**Proteins co-purifying with Myc-tagged oncogenic CBL-70Z mutant from human HEK293 cells**

CBL-70Z is an oncogenic CBL mutant lacking residues 366-382 of the linker helix, which removes the Tyr371 switch and leaves the protein unable to act as an E3 ubiquitin ligase, much like mutants found in myelodysplastic/myeloproliferative neoplasms. Myc-tagged CBL-70Z was overexpressed in HEK293 cells without growth factor stimulation, captured with a Myc trap, and compared with pull-downs from cells carrying the empty Myc vector.

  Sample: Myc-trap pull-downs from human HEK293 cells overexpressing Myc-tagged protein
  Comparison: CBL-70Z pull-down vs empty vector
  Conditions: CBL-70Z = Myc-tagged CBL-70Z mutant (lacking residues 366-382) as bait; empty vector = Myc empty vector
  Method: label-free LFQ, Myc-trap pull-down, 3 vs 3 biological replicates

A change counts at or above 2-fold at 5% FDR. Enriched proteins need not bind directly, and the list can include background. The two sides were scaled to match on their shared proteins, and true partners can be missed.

Of 230 proteins tested, 14 were enriched.

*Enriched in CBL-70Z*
Gene	Description	Fold change	Same direction in
CAPZB	F-actin-capping protein subunit beta	7.9-fold	3/3
YWHAG	14-3-3 protein gamma	7.6-fold	3/3
HSPA9	Stress-70 protein, mitochondrial	7.5-fold	3/3
HSPA5	Endoplasmic reticulum chaperone BiP	5-fold	3/3
CAPZA1	F-actin-capping protein subunit alpha-1	4.4-fold	3/3
HEL-S-103	Heat shock 70 kDa protein 1A/1B	4.1-fold	3/3
HSPA8	Heat shock cognate 71 kDa protein	3.9-fold	3/3
YWHAE	14-3-3 protein epsilon	3.8-fold	3/3

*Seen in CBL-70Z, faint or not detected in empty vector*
Gene	Name	Replicates detected
CBL	E3 ubiquitin-protein ligase CBL	3/3
CD2AP	CD2-associated protein	3/3
SH3KBP1	SH3 domain-containing kinase-binding protein 1	3/3
GRB2	Growth factor receptor-bound protein 2	3/3
YWHAH	14-3-3 protein eta	3/3
PGAM5	Serine/threonine-protein phosphatase PGAM5, mitochondrial	3/3

The adaptor proteins CIN85 (SH3KBP1), its paralogue CD2AP and GRB2, all of which bind proline-rich regions of CBL through SH3 domains, were detected with the mutant bait but not in the empty-vector control. Several 14-3-3 isoforms, the F-actin capping protein heterodimer (CAPZA1/CAPZB) and HSP70-family chaperones are also enriched; the chaperones may partly reflect handling of the overexpressed protein.